**BioID proximity proteome of N-terminally tagged METTL16 in human HEK293 T-REx Flp-In cells, compared with nuclear-targeted BirA***

METTL16 is an m6A methyltransferase that acts on structured RNAs, such as the U6 snRNA and the MAT2A mRNA. Human HEK293 T-REx Flp-In cells carrying a doxycycline-inducible METTL16 with BirA* fused at its N-terminus were induced and given biotin for 24 h. Proteins near the bait were captured on streptavidin beads. The comparison is with cells expressing BirA* fused to a nuclear localisation signal.

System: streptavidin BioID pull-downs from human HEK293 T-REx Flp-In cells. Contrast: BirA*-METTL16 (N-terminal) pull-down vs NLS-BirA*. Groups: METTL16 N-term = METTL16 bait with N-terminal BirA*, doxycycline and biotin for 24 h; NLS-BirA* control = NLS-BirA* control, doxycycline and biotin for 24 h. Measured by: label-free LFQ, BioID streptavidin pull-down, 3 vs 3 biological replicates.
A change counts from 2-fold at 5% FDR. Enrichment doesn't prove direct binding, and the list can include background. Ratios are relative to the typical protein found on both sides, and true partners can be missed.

Of 902 proteins compared, 63 were enriched.

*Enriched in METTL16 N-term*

| Gene name | Name | Fold | Replicates agreeing |
| --- | --- | --- | --- |
| METTL16 | RNA N(6)-adenosine-methyltransferase METTL16 | 7100× | 3/3 |
| SRRM2 | Serine/arginine repetitive matrix protein 2 | 47× | 3/3 |
| CPSF7 | Cleavage and polyadenylation specificity factor subunit 7 | 26× | 3/3 |
| MEPCE | 7SK snRNA methylphosphate capping enzyme | 18× | 3/3 |
| SSB | Lupus La protein | 15× | 3/3 |
| LARP7 | La-related protein 7 | 11× | 3/3 |
| ARK2N | Protein ARK2N | 8.7× | 3/3 |
| CPSF6 | Cleavage and polyadenylation specificity factor subunit 6 | 7.5× | 3/3 |
| PNN | Pinin | 6.8× | 3/3 |
| NACA | Nascent polypeptide-associated complex subunit alpha, muscle-specific form | 5.7× | 3/3 |
| PPM1G | Protein phosphatase 1G | 5.3× | 3/3 |
| TRA2B | Transformer-2 protein homolog beta | 4.9× | 2/2 |
| IRS4 | Insulin receptor substrate 4 | 3.8× | 3/3 |
| ETF1 | Eukaryotic peptide chain release factor subunit 1 | 3.7× | 3/3 |
| NAF1 | H/ACA ribonucleoprotein complex non-core subunit NAF1 | 3.6× | 3/3 |
| NKRF | NF-kappa-B-repressing factor | 3.6× | 3/3 |
| SYNCRIP | Heterogeneous nuclear ribonucleoprotein Q | 3.5× | 3/3 |
| CSDE1 | Cold shock domain-containing protein E1 | 3.4× | 3/3 |
| THUMPD1 | THUMP domain-containing protein 1 | 3.4× | 3/3 |
| ATP5F1C | ATP synthase F(1) complex subunit gamma, mitochondrial | 3.4× | 3/3 |
| ILF3 | Interleukin enhancer-binding factor 3 | 3.2× | 3/3 |
| SON | Protein SON | 3.2× | 3/3 |
| TRIM25 | E3 ubiquitin/ISG15 ligase TRIM25 | 3.1× | 3/3 |
| ANP32E | Acidic leucine-rich nuclear phosphoprotein 32 family member E | 3.1× | 3/3 |
| SNRPD3 | Small nuclear ribonucleoprotein Sm D3 | 3× | 3/3 |
| UBAP2 | Ubiquitin-associated protein 2 | 3× | 3/3 |
| ATXN2L | Ataxin-2-like protein | 3× | 3/3 |
| IGF2BP1 | Insulin-like growth factor 2 mRNA-binding protein 1 | 3× | 3/3 |
| C1orf198 | Uncharacterized protein C1orf198 | 2.9× | 3/3 |
| RPL5 | Large ribosomal subunit protein uL18 | 2.9× | 3/3 |
| CACYBP | Calcyclin-binding protein | 2.8× | 3/3 |
| G3BP1 | Ras GTPase-activating protein-binding protein 1 | 2.6× | 3/3 |
| ZFR | Zinc finger RNA-binding protein | 2.6× | 3/3 |
| SET/SETSIP | Protein SET | 2.5× | 3/3 |
| DDX17 | Probable ATP-dependent RNA helicase DDX17 | 2.5× | 3/3 |
| TKT | Transketolase | 2.5× | 3/3 |
| CDC37 | Hsp90 co-chaperone Cdc37 | 2.4× | 3/3 |
| SLC25A5 | ADP/ATP translocase 2 | 2.4× | 3/3 |
| SRSF4 | Serine/arginine-rich splicing factor 4 | 2.3× | 3/3 |
| ZNF770 | Zinc finger protein 770 | 2.3× | 2/2 |
| HNRNPH1/HNRNPH2 | Heterogeneous nuclear ribonucleoprotein H | 2.3× | 3/3 |
| ATP5F1A | ATP synthase F(1) complex subunit alpha, mitochondrial | 2.2× | 3/3 |
| NUFIP2 | FMR1-interacting protein NUFIP2 | 2.2× | 3/3 |
| NSUN2 | RNA cytosine C(5)-methyltransferase NSUN2 | 2.2× | 3/3 |
| HNRNPF | Heterogeneous nuclear ribonucleoprotein F | 2.2× | 3/3 |
| DHX9 | ATP-dependent RNA helicase A | 2.2× | 3/3 |
| EIF2S2 | Eukaryotic translation initiation factor 2 subunit 2 | 2.1× | 3/3 |
| ATP2A2 | Sarcoplasmic/endoplasmic reticulum calcium ATPase 2 | 2.1× | 3/3 |
| HNRNPA1/HNRNPA1L2/HNRNPA1L3 | Heterogeneous nuclear ribonucleoprotein A1 | 2.1× | 3/3 |
| GNL3L | Guanine nucleotide-binding protein-like 3-like protein | 2× | 3/3 |
| NUDC | Nuclear migration protein nudC | 2× | 3/3 |
| HNRNPD | Heterogeneous nuclear ribonucleoprotein D0 | 2× | 3/3 |

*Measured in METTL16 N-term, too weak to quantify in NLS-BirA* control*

| Symbol | Protein | Replicates detected |
| --- | --- | --- |
| CACUL1 | CDK2-associated and cullin domain-containing protein 1 | 3/3 |
| SRSF1 | Serine/arginine-rich splicing factor 1 | 3/3 |
| TXNL1 | Thioredoxin-like protein 1 | 3/3 |
| STRBP | Spermatid perinuclear RNA-binding protein | 3/3 |
| ANP32B | Acidic leucine-rich nuclear phosphoprotein 32 family member B | 3/3 |
| MTHFD1 | C-1-tetrahydrofolate synthase, cytoplasmic | 3/3 |
| SRSF2/SRSF8 | Serine/arginine-rich splicing factor 2 | 3/3 |
| RPLP2 | Large ribosomal subunit protein P2 | 3/3 |
| FXR2 | RNA-binding protein FXR2 | 3/3 |
| CSNK2B | Casein kinase II subunit beta | 3/3 |
| ZNF346 | Zinc finger protein 346 | 3/3 |

Components of the 7SK snRNP (MEPCE, LARP7) and the La protein SSB are enriched, consistent with METTL16 acting on structured small RNAs. So are the CFIm cleavage and polyadenylation factors CPSF6 and CPSF7, and the speckle protein SRRM2. The position of the tag can change which neighbours a fusion protein labels.